Title: Mouse gastruloids at 96 h versus the starting embryonic stem cells: protein changes (rows 1–261 of 1307)

Gastruloids form when small aggregates of mouse embryonic stem cells are cultured in serum-free NDiff227 medium and pulsed with the Wnt activator CHIR99021 from 48 to 72 h. By 96 h they elongate along an anterior-posterior axis and contain derivatives of all three germ layers. The comparison is against the ES cells before aggregation, grown in serum with LIF.

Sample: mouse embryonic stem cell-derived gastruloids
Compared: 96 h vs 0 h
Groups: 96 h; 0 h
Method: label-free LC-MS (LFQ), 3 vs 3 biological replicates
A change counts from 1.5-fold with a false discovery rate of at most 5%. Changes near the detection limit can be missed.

Of 5431 proteins compared, 636 were higher and 671 lower in “96 h” than in “0 h”.

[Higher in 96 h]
Ncam1 (Neural cell adhesion molecule 1): 22x, 3/3 agree; Lhpp (Phospholysine phosphohistidine inorganic pyrophosphate phosphatase): 19x, 3/3 agree; Rbp1 (Retinol-binding protein 1): 13x, 3/3 agree; Rbmx (RNA-binding motif protein, X chromosome): 10x, 3/3 agree; Nsd2 (Histone-lysine N-methyltransferase NSD2): 10x, 3/3 agree; Fn1 (Fibronectin): 9.7x, 3/3 agree; Vil1 (Villin-1): 8.5x, 3/3 agree; Mrc2 (C-type mannose receptor 2): 6.4x, 3/3 agree; Dpysl4 (Dihydropyrimidinase-related protein 4): 6.4x, 3/3 agree; Crabp2 (Cellular retinoic acid-binding protein 2): 5.9x, 3/3 agree; Msi1 (RNA-binding protein Musashi homolog 1): 5.8x, 3/3 agree; Cbx2 (Chromobox protein homolog 2): 5.7x, 3/3 agree.
Znf22 (Zinc finger protein 22): 5.5x, 3/3 agree; Macroh2a2 (Core histone macro-H2A.2): 5.4x, 3/3 agree; Oat (Ornithine aminotransferase, mitochondrial): 5.4x, 3/3 agree; Hmga2 (High mobility group protein HMGI-C): 4.9x, 3/3 agree; Ca3 (Carbonic anhydrase 3): 4.6x, 3/3 agree; Hmgb3 (High mobility group protein B3): 4.6x, 3/3 agree; Sort1 (Sortilin): 4.5x, 3/3 agree; Alox15 (Polyunsaturated fatty acid lipoxygenase ALOX15): 4.4x, 3/3 agree; H1-0 (Histone H1.0): 4.3x, 3/3 agree; Rbm3 (RNA-binding protein 3): 4.2x, 3/3 agree; Arid3b (AT-rich interactive domain-containing protein 3B): 4.1x, 3/3 agree; Lrp1 (Prolow-density lipoprotein receptor-related protein 1): 4.1x, 3/3 agree.
Epb41l3 (Band 4.1-like protein 3): 4x, 3/3 agree; Hsd17b7 (3-keto-steroid reductase/17-beta-hydroxysteroid dehydrogenase 7): 3.9x, 3/3 agree; Dpysl2 (Dihydropyrimidinase-related protein 2): 3.9x, 3/3 agree; H1f10 (H1 histone family, member X): 3.9x, 3/3 agree; Arid1b (AT-rich interactive domain-containing protein 1B): 3.9x, 3/3 agree; Ptbp2 (Polypyrimidine tract-binding protein 2): 3.8x, 3/3 agree; Arxes2/Arxes1 (Adipocyte-related X-chromosome expressed sequence 2): 3.8x, 3/3 agree; Vrtn (Vertnin): 3.7x, 3/3 agree; Ror2 (Tyrosine-protein kinase transmembrane receptor ROR2): 3.7x, 3/3 agree; Hp1bp3 (Heterochromatin protein 1-binding protein 3): 3.5x, 3/3 agree; Grsf1 (G-rich sequence factor 1): 3.5x, 3/3 agree; Fzd2 (Frizzled-2): 3.4x, 3/3 agree.
Dpysl5 (Dihydropyrimidinase-related protein 5): 3.4x, 3/3 agree; Hmgn2 (Non-histone chromosomal protein HMG-17): 3.3x, 3/3 agree; Pafah1b2 (Platelet-activating factor acetylhydrolase IB subunit alpha2): 3.2x, 3/3 agree; Zc3hav1l (Zinc finger CCCH-type antiviral protein 1-like): 3.1x, 3/3 agree; Clip1 (CAP-Gly domain-containing linker protein 1): 3.1x, 3/3 agree; Acp2 (Lysosomal acid phosphatase): 3.1x, 3/3 agree; Prom1 (Prominin-1): 3.1x, 3/3 agree; Odc1 (Ornithine decarboxylase): 3x, 3/3 agree; Zcchc3 (Zinc finger CCHC domain-containing protein 3): 3x, 3/3 agree; Prkar2b (cAMP-dependent protein kinase type II-beta regulatory subunit): 3x, 3/3 agree; H2bu2/H2bc26/H2bc21 (H2B.U histone 2): 3x, 3/3 agree; Vezf1 (Vascular endothelial zinc finger 1): 3x, 3/3 agree.
Ccdc50 (Coiled-coil domain-containing protein 50): 3x, 3/3 agree; Acat2 (Acetyl-CoA acetyltransferase, cytosolic): 2.9x, 3/3 agree; Rpl38 (Large ribosomal subunit protein eL38): 2.9x, 3/3 agree; Epdr1 (Mammalian ependymin-related protein 1): 2.9x, 3/3 agree; Poglut3 (Protein O-glucosyltransferase 3): 2.9x, 3/3 agree; Selenoh (Selenoprotein H): 2.8x, 3/3 agree; Fads2 (Acyl-CoA 6-desaturase): 2.8x, 3/3 agree; Akr1e2 (1,5-anhydro-D-fructose reductase): 2.8x, 3/3 agree; Usp3 (Ubiquitin carboxyl-terminal hydrolase 3): 2.7x, 3/3 agree; Top2b (DNA topoisomerase 2-beta): 2.7x, 3/3 agree; Mex3a (Mex3 RNA binding family member A): 2.7x, 3/3 agree; Mtco1 (Cytochrome c oxidase subunit 1): 2.7x, 3/3 agree.
Pigu (GPI-anchor transamidase component PIGU): 2.7x, 3/3 agree; Fads1 (Acyl-CoA (8-3)-desaturase): 2.7x, 3/3 agree; Serpinh1 (Serpin H1): 2.7x, 3/3 agree; Ptms (Ptms protein): 2.6x, 3/3 agree; Pxdn (Peroxidasin homolog): 2.6x, 3/3 agree.

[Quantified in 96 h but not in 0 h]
Aldh1a2 (Retinal dehydrogenase 2): 3/3 replicates; Prtg (Protogenin): 3/3 replicates; Greb1l (GREB1-like protein): 3/3 replicates; Frem2 (FRAS1-related extracellular matrix protein 2): 3/3 replicates; Fabp7 (Fatty acid-binding protein, brain): 3/3 replicates; Lef1 (Lymphoid enhancer-binding factor 1): 3/3 replicates; Vcan (Versican core protein): 3/3 replicates; Cdh2 (Cadherin-2): 3/3 replicates; Arg1 (Arginase-1): 3/3 replicates; Trh (Pro-thyrotropin-releasing hormone): 3/3 replicates.
Cdx2 (Homeobox protein CDX-2): 3/3 replicates; Gpc1 (Glypican-1): 3/3 replicates; Efnb1 (Ephrin-B1): 3/3 replicates; Pbx1 (Pre-B-cell leukemia transcription factor 1): 3/3 replicates; Gpc3 (Glypican-3): 3/3 replicates; Cntfr (Ciliary neurotrophic factor receptor subunit alpha): 3/3 replicates; Mcc (Mutated in colorectal cancers): 3/3 replicates; Nr6a1 (Nuclear receptor subfamily 6 group A member 1): 3/3 replicates; Pfn2 (Profilin-2): 3/3 replicates; Gpc6 (Glypican-6): 3/3 replicates.
Hemk2 (Methyltransferase HEMK2): 3/3 replicates; Rai1 (Retinoic acid-induced protein 1): 3/3 replicates; Hoxb9 (Homeobox protein Hox-B9): 3/3 replicates; Spata31d1d (Spermatogenesis associated 31 subfamily D, member 1D): 3/3 replicates; Ndn (Necdin): 3/3 replicates; AW551984 (von Willebrand factor A domain-containing protein 5A): 3/3 replicates; Dach1 (Dachshund homolog 1): 3/3 replicates; Dipk2a (Divergent protein kinase domain 2A): 3/3 replicates; Sox17 (Transcription factor SOX-17): 3/3 replicates; Sall3 (Sal-like protein 3): 3/3 replicates.
Tmem14c (Transmembrane protein 14C): 3/3 replicates; Extl2 (Exostosin-like 2): 3/3 replicates; Foxc2 (Forkhead box protein C2): 3/3 replicates; Eml1 (Echinoderm microtubule-associated protein-like 1): 3/3 replicates; Tenm4 (Teneurin-4): 3/3 replicates; Meis1 (Homeobox protein Meis1): 3/3 replicates; Naglu (Alpha-N-acetylglucosaminidase): 3/3 replicates; Ptpn9 (Tyrosine-protein phosphatase non-receptor type 9): 3/3 replicates; Znf629 (Zinc finger protein 629): 3/3 replicates; Greb1 (Protein GREB1): 3/3 replicates.
Pcdh1 (Protocadherin 1): 3/3 replicates; Ca14 (Carbonic anhydrase 14): 3/3 replicates; Dync2h1 (Cytoplasmic dynein 2 heavy chain 1): 3/3 replicates; Phc2 (Polyhomeotic-like protein 2): 3/3 replicates; Hsd11b2 (11-beta-hydroxysteroid dehydrogenase type 2): 3/3 replicates; Sp8/Sp9 (Transcription factor Sp8): 3/3 replicates; Kct2 (Keratinocyte-associated transmembrane protein 2): 3/3 replicates; Rgma (Repulsive guidance molecule A): 3/3 replicates; Zeb2 (Zinc finger E-box-binding homeobox 2): 3/3 replicates; Ptn (Pleiotrophin): 3/3 replicates.
Peg12 (FRAT3): 3/3 replicates; Nt5e (5'-nucleotidase): 3/3 replicates; Tdg (G/T mismatch-specific thymine DNA glycosylase): 3/3 replicates; Atp1a2 (Sodium/potassium-transporting ATPase subunit alpha-2): 3/3 replicates; Erbin (Erbin): 3/3 replicates; Bcl9 (B-cell CLL/lymphoma 9 protein): 3/3 replicates; Zfp266 (Zinc finger protein 266): 3/3 replicates; Uggt2 (UDP-glucose:glycoprotein glucosyltransferase 1): 3/3 replicates; Ssbp3 (Single-stranded DNA-binding protein 3): 3/3 replicates; Meox1 (Homeobox protein MOX-1): 3/3 replicates.
Smad3 (Mothers against decapentaplegic homolog 3): 3/3 replicates; Fignl2 (Fidgetin-like protein 2): 3/3 replicates; Lrrc42 (Leucine-rich repeat-containing protein 42): 3/3 replicates; F8a1 (40-kDa huntingtin-associated protein): 3/3 replicates; Pcdhgc3 (Protocadherin gamma-C3): 3/3 replicates.

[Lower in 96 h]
Ahnak (AHNAK nucleoprotein): 200x, 3/3 agree; Sfn (14-3-3 protein sigma): 63x, 3/3 agree; Gbp2 (Guanylate-binding protein 2): 53x, 2/2 agree; Tagln (Transgelin): 50x, 3/3 agree; Mvp (Major vault protein): 49x, 3/3 agree; Gsn (Gelsolin): 39x, 3/3 agree; Gbp1 (Guanylate-binding protein 1): 38x, 2/2 agree; Bcam (Basal cell adhesion molecule): 33x, 2/2 agree; Hspb1 (Heat shock protein beta-1): 31x, 3/3 agree; Itga3 (Integrin alpha-3): 21x, 3/3 agree; Lrp2 (Low-density lipoprotein receptor-related protein 2): 15x, 3/3 agree; Lmna (Prelamin-A/C): 14x, 2/2 agree; Krt19 (Keratin, type I cytoskeletal 19): 13x, 3/3 agree; Myo18a (Unconventional myosin-XVIIIa): 12x, 3/3 agree; Anxa2 (Annexin A2): 11x, 3/3 agree; Myo1c (Unconventional myosin-Ic): 11x, 3/3 agree; Zfp57 (Zinc finger protein 57): 11x, 2/2 agree; Crip1 (Cysteine-rich protein 1): 10x, 3/3 agree; Fabp3 (Fatty acid-binding protein, heart): 9.3x, 3/3 agree; Dppa4 (Developmental pluripotency-associated protein 4): 8.1x, 2/2 agree; Tuba3a (Tubulin alpha-3 chain): 7.3x, 3/3 agree; Pfkp (ATP-dependent 6-phosphofructokinase, platelet type): 7.3x, 3/3 agree; Nfatc2ip (NFATC2-interacting protein): 7.2x, 2/2 agree; Parp9 (Protein mono-ADP-ribosyltransferase PARP9): 6.8x, 3/3 agree; Klhl13 (Kelch-like protein 13): 6.8x, 3/3 agree; Lmo7 (LIM domain only 7): 6.5x, 3/3 agree.
Rex2 (Reduced expression 2): 6.3x, 3/3 agree; Ephx1 (Epoxide hydrolase 1): 6.3x, 2/2 agree; Glrx (Glutaredoxin-1): 6.2x, 3/3 agree; Irgm1 (Interferon-gamma-inducible GTPase Ifggd3 protein): 6.2x, 3/3 agree; Tpm1 (Tropomyosin 1, alpha): 6.1x, 3/3 agree; Ajuba (LIM domain-containing protein ajuba): 6x, 2/2 agree; Lad1 (Ladinin-1): 5.7x, 3/3 agree; Ckb (Creatine kinase B-type): 5.7x, 3/3 agree; Pawr (PRKC apoptosis WT1 regulator protein): 5.7x, 3/3 agree; Pkp2 (Plakophilin-2): 5.7x, 3/3 agree; Crym (Ketimine reductase mu-crystallin): 5.7x, 3/3 agree; Dnmt3l (DNA (cytosine-5)-methyltransferase 3-like): 5.6x, 3/3 agree; Cnn2 (Calponin-2): 5.4x, 3/3 agree; Utf1 (Undifferentiated embryonic cell transcription factor 1): 5.3x, 3/3 agree; Tst (Thiosulfate sulfurtransferase): 5.3x, 3/3 agree; Dsg2 (Desmoglein-2): 5.1x, 3/3 agree; Ifitm3 (Interferon-induced transmembrane protein 3): 5.1x, 2/2 agree; Psmb8 (Proteasome subunit beta type-8): 5x, 2/2 agree; Sgo2a (Shugoshin 2A): 5x, 3/3 agree; Flnb (Filamin-B): 4.9x, 3/3 agree; Hspa1a/Hspa1b (Heat shock 70 kDa protein 1A): 4.9x, 3/3 agree; Llgl2 (LLGL scribble cell polarity complex component 2): 4.9x, 3/3 agree; Jup (Junction plakoglobin): 4.9x, 3/3 agree; Anln (Anillin): 4.8x, 3/3 agree; Sptbn2 (Spectrin beta chain): 4.8x, 3/3 agree; Npl (N-acetylneuraminate lyase): 4.7x, 2/2 agree.
Tdh (L-threonine 3-dehydrogenase, mitochondrial): 4.6x, 3/3 agree; Peg10 (Retrotransposon-derived protein PEG10): 4.6x, 3/3 agree; Glipr2 (Golgi-associated plant pathogenesis-related protein 1): 4.4x, 3/3 agree; L1td1 (LINE-1 type transposase domain-containing protein 1): 4.3x, 3/3 agree; Stat3 (Signal transducer and activator of transcription 3): 4.3x, 3/3 agree; Sparc (SPARC): 4.3x, 2/2 agree; Krt8 (Keratin, type II cytoskeletal 8): 4.3x, 3/3 agree; Myo1e (Unconventional myosin-Ie): 4.1x, 3/3 agree; Bst2 (Bone marrow stromal antigen 2): 4.1x, 3/3 agree; Slc44a1 (Choline transporter-like protein 1): 4.1x, 3/3 agree; Pyst3 (Dual specificity protein phosphatase): 4x, 3/3 agree; Slc38a4 (Sodium-coupled neutral amino acid transporter 4): 4x, 3/3 agree; Plcd1 (1-phosphatidylinositol 4,5-bisphosphate phosphodiesterase delta-1): 4x, 3/3 agree.

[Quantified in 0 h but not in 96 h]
Anxa1 (Annexin A1): 3/3 replicates; Gbp3 (Guanylate-binding protein 3): 3/3 replicates; Cd9 (CD9 antigen): 3/3 replicates; Mcam (Cell surface glycoprotein MUC18): 3/3 replicates; Fbxo15 (F-box only protein 15): 3/3 replicates; Myof (Myoferlin): 3/3 replicates; Krt7 (Keratin, type II cytoskeletal 7): 3/3 replicates; Dgka (Diacylglycerol kinase alpha): 3/3 replicates; Icam1 (Intercellular adhesion molecule 1): 3/3 replicates; AU018091 (Expressed sequence AU018091): 3/3 replicates; S100a10 (Protein S100-A10): 3/3 replicates; Ahnak2: 3/3 replicates.
Gpa33 (Cell surface A33 antigen): 3/3 replicates; Chchd10 (CHCH domain-containing protein): 3/3 replicates; Rnf17 (RING finger protein 17): 3/3 replicates; Esrrb (Steroid hormone receptor ERR2): 3/3 replicates; Klf5 (Krueppel-like factor 5): 3/3 replicates; Lcp1 (Plastin-2): 3/3 replicates; Tapbp (Tapasin): 3/3 replicates; Ifi35 (Interferon-induced 35 kDa protein homolog): 3/3 replicates; Parp14 (Protein mono-ADP-ribosyltransferase PARP14): 3/3 replicates; Anxa8 (Annexin A8): 3/3 replicates; FRRS1 (Ferric-chelate reductase 1): 3/3 replicates; Oas1a (2'-5'-oligoadenylate synthase 1A): 3/3 replicates.
Gbp7 (Guanylate-binding protein 7): 3/3 replicates; Rbm47 (RNA-binding protein 47): 3/3 replicates; Slc6a6 (Sodium- and chloride-dependent taurine transporter): 3/3 replicates; Maob (Amine oxidase [flavin-containing] B): 3/3 replicates; Triml2 (TU4 isoform A): 3/3 replicates; Dppa2 (Developmental pluripotency-associated protein 2): 3/3 replicates; Rras (Ras-related protein R-Ras): 3/3 replicates; Map6 (Microtubule-associated protein 6): 3/3 replicates; Cldn4 (Claudin-4): 3/3 replicates; Khdc3 (KH domain-containing protein 3): 3/3 replicates; Nrk (Nik-related protein kinase): 3/3 replicates; Mis18bp1 (Mis18-binding protein 1): 3/3 replicates.
Nup62cl (Nucleoporin 62 C-terminal like): 3/3 replicates; Sbf1 (Myotubularin-related protein 5): 3/3 replicates; Dtx3l (E3 ubiquitin-protein ligase DTX3L): 3/3 replicates; Nfkb2 (Nuclear factor NF-kappa-B p100 subunit): 3/3 replicates; Ccn1 (CCN family member 1): 3/3 replicates; Fbxo2 (F-box only protein 2): 3/3 replicates; Arhgap8 (Rho GTPase-activating protein 8): 3/3 replicates; Tgm2 (Protein-glutamine gamma-glutamyltransferase 2): 3/3 replicates; Arhgef16 (Rho guanine nucleotide exchange factor 16): 3/3 replicates; Pvr (Cd155): 3/3 replicates; Pecam1 (Platelet endothelial cell adhesion molecule): 3/3 replicates; Ndufaf5 (Arginine-hydroxylase NDUFAF5, mitochondrial): 3/3 replicates.
Gtsf1l (Gametocyte-specific factor 1-like): 3/3 replicates; Lactb (Serine beta-lactamase-like protein LACTB, mitochondrial): 3/3 replicates; Sfmbt2 (Scm-like with four MBT domains protein 2): 3/3 replicates; Reep6 (Receptor expression-enhancing protein 6): 3/3 replicates; Parp10 (Protein mono-ADP-ribosyltransferase PARP10): 3/3 replicates; Morc1 (MORC family CW-type zinc finger protein 1): 3/3 replicates; Cryab (Alpha-crystallin B chain): 3/3 replicates; Enc1 (Ectoderm-neural cortex protein 1): 3/3 replicates; Zfp978 (Zinc finger protein 978): 3/3 replicates; Pdlim3 (PDZ and LIM domain protein 3): 3/3 replicates; Mif4gd (MIF4G domain-containing protein): 3/3 replicates; Dnd1 (Dead end protein homolog 1): 3/3 replicates.
Noct (Nocturnin): 3/3 replicates; Gng3 (Guanine nucleotide-binding protein G(I)/G(S)/G(O) subunit gamma-3): 3/3 replicates; Mybl2 (Myb-related protein B): 3/3 replicates; Lpin1 (Phosphatidate phosphatase LPIN1): 3/3 replicates; Tdrd12 (Putative ATP-dependent RNA helicase TDRD12): 3/3 replicates; Niban1 (Protein Niban 1): 3/3 replicates.

Cdx2, Lef1, N-cadherin (Cdh2) and the retinoic acid-synthesising enzyme Aldh1a2, typical of posterior and paraxial mesoderm, were detected only at 96 h, and the neural adhesion molecule Ncam1 rises strongly. Dppa4, Rex2 and Zfp57, markers of pluripotent cells, decline. The medium also differs between the two sides, which may contribute to some changes.